Title: Caenorhabditis elegans F56D12.1a, L-glutamate gamma-semialdehyde dehydrogenase

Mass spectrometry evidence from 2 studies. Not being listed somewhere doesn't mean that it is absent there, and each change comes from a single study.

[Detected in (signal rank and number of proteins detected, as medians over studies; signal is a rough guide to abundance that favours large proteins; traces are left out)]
- L4 larva — rank 580 of 6000 (1 study)
- whole body — rank 920 of 5800 (2 studies, 790 to 1100)

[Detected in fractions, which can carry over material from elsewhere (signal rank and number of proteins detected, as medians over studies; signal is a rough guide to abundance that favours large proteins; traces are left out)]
- L4 larva, mitochondria — rank 1600 of 5900 (1 study)